**Felis catus DYSF (C2 domain-containing protein) [A0ABI7XT33]**

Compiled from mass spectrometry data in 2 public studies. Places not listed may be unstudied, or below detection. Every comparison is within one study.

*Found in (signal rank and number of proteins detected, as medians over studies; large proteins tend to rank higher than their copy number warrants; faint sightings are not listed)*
* skeletal muscle	no. 380 of 2100 (1 study)
* renal medulla	no. 860 of 2400 (1 study)
* renal cortex	no. 1300 of 2600 (1 study)